Bos taurus High-mobility group 20A (HMG20A)

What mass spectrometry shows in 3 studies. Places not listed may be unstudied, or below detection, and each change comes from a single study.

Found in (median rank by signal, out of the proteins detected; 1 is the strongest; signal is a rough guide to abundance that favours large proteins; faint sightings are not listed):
MDBK cells (Bos taurus with Caprine alphaherpesvirus 1): #2100 of 3100 (1 study)
testis: #2700 of 4400 (1 study)
myoblasts: #2900 of 4800 (1 study)